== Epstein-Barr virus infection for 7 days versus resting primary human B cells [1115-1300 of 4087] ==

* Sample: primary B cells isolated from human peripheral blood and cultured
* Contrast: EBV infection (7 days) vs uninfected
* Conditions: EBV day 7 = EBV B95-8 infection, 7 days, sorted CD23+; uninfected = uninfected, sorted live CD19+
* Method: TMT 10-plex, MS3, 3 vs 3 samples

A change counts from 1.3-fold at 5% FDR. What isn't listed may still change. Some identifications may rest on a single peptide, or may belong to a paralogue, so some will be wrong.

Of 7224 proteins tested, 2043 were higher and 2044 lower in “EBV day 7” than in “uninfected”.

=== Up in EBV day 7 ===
* SEC11C Signal peptidase complex catalytic subunit SEC11C: 2.7-fold, 3/3 agree
* SRPK1 SRSF protein kinase 1: 2.7-fold, 3/3 agree
* STAU2 Double-stranded RNA-binding protein Staufen homolog 2: 2.7-fold, 3/3 agree
* FLVCR1 Choline/ethanolamine transporter FLVCR1: 2.7-fold, 3/3 agree
* USP1 Ubiquitin carboxyl-terminal hydrolase 1: 2.7-fold, 3/3 agree
* CMC1 COX assembly mitochondrial protein homolog: 2.7-fold, 3/3 agree
* ZAP70 Tyrosine-protein kinase ZAP-70: 2.7-fold, 3/3 agree
* PARVB Beta-parvin: 2.7-fold, 3/3 agree
* BORA Protein aurora borealis: 2.7-fold, 2/2 agree
* CAPRIN1 Caprin-1: 2.7-fold, 3/3 agree
* NSDHL Sterol-4-alpha-carboxylate 3-dehydrogenase, decarboxylating: 2.7-fold, 3/3 agree
* PPA1 Inorganic pyrophosphatase: 2.7-fold, 3/3 agree
* IPO4 Importin-4: 2.6-fold, 3/3 agree
* IL4I1 L-amino-acid oxidase: 2.6-fold, 3/3 agree
* HERC5 E3 ISG15--protein ligase HERC5: 2.6-fold, 3/3 agree
* SNAPC4 snRNA-activating protein complex subunit 4: 2.6-fold, 3/3 agree
* BST2 Bone marrow stromal antigen 2: 2.6-fold, 3/3 agree
* BCAR1 Breast cancer anti-estrogen resistance protein 1: 2.6-fold, 3/3 agree
* ITPRID2 Protein ITPRID2: 2.6-fold, 3/3 agree
* NLRP2 NACHT, LRR and PYD domains-containing protein 2: 2.6-fold, 3/3 agree
* HCCS Holocytochrome c-type synthase: 2.6-fold, 3/3 agree
* ANKRD17 Ankyrin repeat domain-containing protein 17: 2.6-fold, 3/3 agree
* RIOK2 Serine/threonine-protein kinase RIO2: 2.6-fold, 3/3 agree
* TBCE Tubulin-specific chaperone E: 2.6-fold, 3/3 agree
* IMMP2L Mitochondrial inner membrane protease subunit 2: 2.6-fold, 2/2 agree
* NASP Nuclear autoantigenic sperm protein: 2.6-fold, 3/3 agree
* MLLT3 Protein AF-9: 2.6-fold, 3/3 agree
* NME4 Nucleoside diphosphate kinase, mitochondrial: 2.6-fold, 3/3 agree
* ISYNA1 Inositol-3-phosphate synthase 1: 2.6-fold, 3/3 agree
* DHCR7 7-dehydrocholesterol reductase: 2.6-fold, 3/3 agree
* KIDINS220 Kinase D-interacting substrate of 220 kDa: 2.6-fold, 3/3 agree
* C15orf39 Uncharacterized protein C15orf39: 2.6-fold, 3/3 agree
* UAP1 UDP-N-acetylhexosamine pyrophosphorylase: 2.6-fold, 3/3 agree
* AAGAB Alpha- and gamma-adaptin-binding protein p34: 2.6-fold, 3/3 agree
* QSER1 Glutamine and serine-rich protein 1: 2.6-fold, 2/2 agree
* GBP1 Guanylate-binding protein 1: 2.6-fold, 3/3 agree
* SC5D Lathosterol oxidase: 2.6-fold, 3/3 agree
* TXNDC11 Thioredoxin domain-containing protein 11: 2.6-fold, 3/3 agree
* DNMT1 DNA (cytosine-5)-methyltransferase 1: 2.6-fold, 3/3 agree
* GFPT1 Glutamine--fructose-6-phosphate aminotransferase [isomerizing] 1: 2.6-fold, 3/3 agree
* BKRF4 Tegument protein BKRF4 from Epstein-Barr virus: 2.6-fold, 3/3 agree
* LYRM7 Complex III assembly factor LYRM7: 2.5-fold, 3/3 agree
* ENG Endoglin: 2.5-fold, 3/3 agree
* DECR2 Peroxisomal 2,4-dienoyl-CoA reductase [(3E)-enoyl-CoA-producing]: 2.5-fold, 3/3 agree
* TYW3 tRNA wybutosine-synthesizing protein 3 homolog: 2.5-fold, 2/2 agree
* ATP13A3 Polyamine-transporting ATPase 13A3: 2.5-fold, 3/3 agree
* HOMER1 Homer protein homolog 1: 2.5-fold, 3/3 agree
* BLVRA Biliverdin reductase A: 2.5-fold, 3/3 agree
* OAS1 2'-5'-oligoadenylate synthase 1: 2.5-fold, 3/3 agree
* AGPS Alkyldihydroxyacetonephosphate synthase, peroxisomal: 2.5-fold, 3/3 agree
* CENPS Centromere protein S: 2.5-fold, 3/3 agree
* WASF1 Actin-binding protein WASF1: 2.5-fold, 3/3 agree
* F11R Junctional adhesion molecule A: 2.5-fold, 3/3 agree
* DHCR24 Delta(24)-sterol reductase: 2.5-fold, 3/3 agree
* HLTF Helicase-like transcription factor: 2.5-fold, 3/3 agree
* ARID3A AT-rich interactive domain-containing protein 3A: 2.5-fold, 3/3 agree
* MMACHC Cyanocobalamin reductase / alkylcobalamin dealkylase: 2.5-fold, 2/2 agree
* CDK2 Cyclin-dependent kinase 2: 2.5-fold, 3/3 agree
* LRRC42 Leucine-rich repeat-containing protein 42: 2.5-fold, 3/3 agree
* PRMT7 Protein arginine N-methyltransferase 7: 2.5-fold, 2/2 agree
* FAR1 Fatty acyl-CoA reductase 1: 2.5-fold, 2/2 agree
* ZNRD2 Protein ZNRD2: 2.5-fold, 3/3 agree
* NSUN6 tRNA (cytosine(72)-C(5))-methyltransferase NSUN6: 2.5-fold, 3/3 agree
* RABEPK Rab9 effector protein with kelch motifs: 2.5-fold, 3/3 agree
* SPINDOC Spindlin interactor and repressor of chromatin-binding protein: 2.5-fold, 3/3 agree
* EIF5B Eukaryotic translation initiation factor 5B: 2.5-fold, 3/3 agree
* NUDT15 Nucleotide triphosphate diphosphatase NUDT15: 2.5-fold, 2/2 agree
* PMS1 PMS1 protein homolog 1: 2.5-fold, 3/3 agree
* MDM2 E3 ubiquitin-protein ligase Mdm2: 2.5-fold, 3/3 agree
* FAM136A Protein FAM136A: 2.5-fold, 3/3 agree
* PPFIBP1 Liprin-beta-1: 2.5-fold, 3/3 agree
* SIAE Sialate O-acetylesterase: 2.5-fold, 3/3 agree
* MMS22L Protein MMS22-like: 2.5-fold, 3/3 agree
* MAP1B Microtubule-associated protein 1B: 2.5-fold, 3/3 agree
* YBX3 Y-box-binding protein 3: 2.5-fold, 3/3 agree
* PAK1 Serine/threonine-protein kinase PAK 1: 2.5-fold, 3/3 agree
* FAM222B Protein FAM222B: 2.5-fold, 2/2 agree
* TIGAR Fructose-2,6-bisphosphatase TIGAR: 2.4-fold, 3/3 agree
* ADA Adenosine deaminase: 2.4-fold, 3/3 agree
* ATXN7L3B Ataxin-7-like protein 3B: 2.4-fold, 3/3 agree
* SIRPA Tyrosine-protein phosphatase non-receptor type substrate 1: 2.4-fold, 2/2 agree
* TMEM131L Transmembrane protein 131-like: 2.4-fold, 3/3 agree
* PUS3 tRNA pseudouridine(38/39) synthase: 2.4-fold, 3/3 agree
* TSR1 Pre-rRNA-processing protein TSR1 homolog: 2.4-fold, 3/3 agree
* ETHE1 Persulfide dioxygenase ETHE1, mitochondrial: 2.4-fold, 3/3 agree
* IKBIP Inhibitor of nuclear factor kappa-B kinase-interacting protein: 2.4-fold, 3/3 agree
* PMAIP1 Phorbol-12-myristate-13-acetate-induced protein 1: 2.4-fold, 2/2 agree
* ICAM1 Intercellular adhesion molecule 1: 2.4-fold, 3/3 agree
* TUBB6 Tubulin beta-6 chain: 2.4-fold, 3/3 agree
* SYNJ2 Synaptojanin-2: 2.4-fold, 3/3 agree
* ADI1 Acireductone dioxygenase: 2.4-fold, 3/3 agree
* PSPH Phosphoserine phosphatase: 2.4-fold, 3/3 agree
* FHOD1 FH1/FH2 domain-containing protein 1: 2.4-fold, 3/3 agree

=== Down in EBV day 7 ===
* ARID4A AT-rich interactive domain-containing protein 4A: 2.3-fold, 3/3 agree
* NSFL1C NSFL1 cofactor p47: 2.3-fold, 3/3 agree
* TLE4 Transducin-like enhancer protein 4: 2.3-fold, 3/3 agree
* CRAT Carnitine O-acetyltransferase: 2.3-fold, 3/3 agree
* CD55 Complement decay-accelerating factor: 2.3-fold, 3/3 agree
* ANKFY1 Rabankyrin-5: 2.3-fold, 3/3 agree
* RAB22A Ras-related protein Rab-22A: 2.3-fold, 3/3 agree
* THYN1 Thymocyte nuclear protein 1: 2.3-fold, 3/3 agree
* CYFIP2 Cytoplasmic FMR1-interacting protein 2: 2.3-fold, 3/3 agree
* SAP130 Histone deacetylase complex subunit SAP130: 2.3-fold, 3/3 agree
* ZNF800 Zinc finger protein 800: 2.3-fold, 3/3 agree
* COTL1 Coactosin-like protein: 2.3-fold, 3/3 agree
* RFX5 DNA-binding protein RFX5: 2.3-fold, 3/3 agree
* PRKD3 Serine/threonine-protein kinase D3: 2.3-fold, 3/3 agree
* PIN4 Peptidyl-prolyl cis-trans isomerase NIMA-interacting 4: 2.3-fold, 3/3 agree
* RTN4IP1 NAD(P)H oxidoreductase RTN4IP1, mitochondrial: 2.3-fold, 3/3 agree
* ZNF384 Zinc finger protein 384: 2.3-fold, 3/3 agree
* CEP162 Centrosomal protein of 162 kDa: 2.3-fold, 2/2 agree
* PRKCE Protein kinase C epsilon type: 2.3-fold, 3/3 agree
* KAT6A Histone acetyltransferase KAT6A: 2.3-fold, 3/3 agree
* BLOC1S3 Biogenesis of lysosome-related organelles complex 1 subunit 3: 2.3-fold, 3/3 agree
* PTER N-acetyltaurine hydrolase: 2.3-fold, 3/3 agree
* STK11IP Serine/threonine-protein kinase 11-interacting protein: 2.3-fold, 3/3 agree
* APOOL MICOS complex subunit MIC27: 2.3-fold, 3/3 agree
* SUCLG2 Succinate--CoA ligase [GDP-forming] subunit beta, mitochondrial: 2.3-fold, 3/3 agree
* ZNF24 Zinc finger protein 24: 2.2-fold, 3/3 agree
* MNDA Myeloid cell nuclear differentiation antigen: 2.2-fold, 3/3 agree
* SPRYD4 SPRY domain-containing protein 4: 2.2-fold, 3/3 agree
* ACAD8 Isobutyryl-CoA dehydrogenase, mitochondrial: 2.2-fold, 3/3 agree
* GMEB1 Glucocorticoid modulatory element-binding protein 1: 2.2-fold, 3/3 agree
* BCOR BCL-6 corepressor: 2.2-fold, 3/3 agree
* H2AZ2 Histone H2A.V: 2.2-fold, 3/3 agree
* RECQL ATP-dependent DNA helicase Q1: 2.2-fold, 3/3 agree
* TKFC Triokinase/FMN cyclase: 2.2-fold, 3/3 agree
* GRK6 G protein-coupled receptor kinase 6: 2.2-fold, 3/3 agree
* ATXN1L Ataxin-1-like: 2.2-fold, 3/3 agree
* ZBTB17 Zinc finger and BTB domain-containing protein 17: 2.2-fold, 3/3 agree
* TGM2 Protein-glutamine gamma-glutamyltransferase 2: 2.2-fold, 3/3 agree
* CYP20A1 Cytochrome P450 20A1: 2.2-fold, 3/3 agree
* TALDO1 Transaldolase: 2.2-fold, 3/3 agree
* AUH Methylglutaconyl-CoA hydratase, mitochondrial: 2.2-fold, 3/3 agree
* PRKAR2A cAMP-dependent protein kinase type II-alpha regulatory subunit: 2.2-fold, 3/3 agree
* LMNB1 Lamin-B1: 2.2-fold, 3/3 agree
* SOD1 Superoxide dismutase [Cu-Zn]: 2.2-fold, 3/3 agree
* IKZF1 DNA-binding protein Ikaros: 2.2-fold, 3/3 agree
* HSPBAP1 HSPB1-associated protein 1: 2.2-fold, 2/2 agree
* FAM107B Protein FAM107B: 2.2-fold, 3/3 agree
* CDS2 Phosphatidate cytidylyltransferase 2: 2.2-fold, 3/3 agree
* CCDC71 Coiled-coil domain-containing protein 71: 2.2-fold, 3/3 agree
* ECHS1 Enoyl-CoA hydratase, mitochondrial: 2.2-fold, 3/3 agree
* NFATC2 Nuclear factor of activated T-cells, cytoplasmic 2: 2.2-fold, 3/3 agree
* POGLUT1 Protein O-glucosyltransferase 1: 2.2-fold, 3/3 agree
* ADCY7 Adenylate cyclase type 7: 2.2-fold, 3/3 agree
* TOM1 Target of Myb1 membrane trafficking protein: 2.2-fold, 3/3 agree
* STRIP1 Striatin-interacting protein 1: 2.2-fold, 3/3 agree
* SIN3A Paired amphipathic helix protein Sin3a: 2.2-fold, 3/3 agree
* PGGHG Protein-glucosylgalactosylhydroxylysine glucosidase: 2.2-fold, 2/2 agree
* SEPHS2 Selenide, water dikinase 2: 2.2-fold, 3/3 agree
* EPC1 Enhancer of polycomb homolog 1: 2.2-fold, 3/3 agree
* SYNE3 Nesprin-3: 2.2-fold, 3/3 agree
* ZNF146 Zinc finger protein OZF: 2.2-fold, 3/3 agree
* THUMPD1 THUMP domain-containing protein 1: 2.2-fold, 3/3 agree
* PEBP1 Phosphatidylethanolamine-binding protein 1: 2.2-fold, 3/3 agree
* NDRG2 Protein NDRG2: 2.2-fold, 2/2 agree
* BANP Protein BANP: 2.2-fold, 3/3 agree
* RESF1 Retroelement silencing factor 1: 2.2-fold, 3/3 agree
* HNRNPLL Heterogeneous nuclear ribonucleoprotein L-like: 2.2-fold, 3/3 agree
* LRCH4 Leucine-rich repeat and calponin homology domain-containing protein 4: 2.2-fold, 3/3 agree
* CFAP418 Cilia- and flagella-associated protein 418: 2.2-fold, 3/3 agree
* KLF12 Krueppel-like factor 12: 2.2-fold, 3/3 agree
* TATDN3 Deoxyribonuclease TATDN3: 2.2-fold, 2/2 agree
* NFYC Nuclear transcription factor Y subunit gamma: 2.2-fold, 3/3 agree
* PAFAH1B2 Platelet-activating factor acetylhydrolase IB subunit alpha2: 2.2-fold, 2/2 agree
* CAP1 Adenylyl cyclase-associated protein 1: 2.2-fold, 3/3 agree
* PFN2 Profilin-2: 2.2-fold, 2/2 agree
* TSC22D2 TSC22 domain family protein 2: 2.2-fold, 2/2 agree
* BCL11A BCL11 transcription factor A: 2.2-fold, 3/3 agree
* CD84 SLAM family member 5: 2.2-fold, 2/2 agree
* AGO4 Protein argonaute-4: 2.2-fold, 3/3 agree
* SUN2 SUN domain-containing protein 2: 2.2-fold, 3/3 agree
* ANXA4 Annexin A4: 2.2-fold, 3/3 agree
* BRI3 Membrane protein BRI3: 2.2-fold, 3/3 agree
* SYNGR2 Synaptogyrin-2: 2.2-fold, 3/3 agree
* NCEH1 Neutral cholesterol ester hydrolase 1: 2.2-fold, 3/3 agree
* TP53RK EKC/KEOPS complex subunit TP53RK: 2.2-fold, 3/3 agree
* VCL Vinculin: 2.2-fold, 3/3 agree
* NGLY1 Peptide-N(4)-(N-acetyl-beta-glucosaminyl)asparagine amidase: 2.2-fold, 3/3 agree
* PPP1R9B Neurabin-2: 2.2-fold, 3/3 agree
* ZFP36L2 mRNA decay activator protein ZFP36L2: 2.2-fold, 3/3 agree
* ARL6IP5 PRA1 family protein 3: 2.2-fold, 3/3 agree
* RUFY1 RUN and FYVE domain-containing protein 1: 2.2-fold, 3/3 agree
* CYBA Cytochrome b-245 light chain: 2.2-fold, 3/3 agree
* SIPA1 Signal-induced proliferation-associated protein 1: 2.2-fold, 3/3 agree